**RHTO_03169, Uncharacterized protein in Rhodotorula toruloides**

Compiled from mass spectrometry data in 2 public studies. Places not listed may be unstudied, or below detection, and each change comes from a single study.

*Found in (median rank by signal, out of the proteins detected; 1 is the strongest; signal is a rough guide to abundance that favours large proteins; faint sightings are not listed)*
  cultured cells — no. 1300 of 2600 (2 studies, 690 to 2000)

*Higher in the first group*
  Rhodotorula toruloides cells grown on xylose in batch bioreactors | 120 h stationary phase vs 48 h exponential phase | 7.5-fold (n=3)
  Rhodotorula toruloides cells grown on xylose in batch bioreactors | 168 h late stationary phase vs 48 h exponential phase | 8.6-fold (n=3)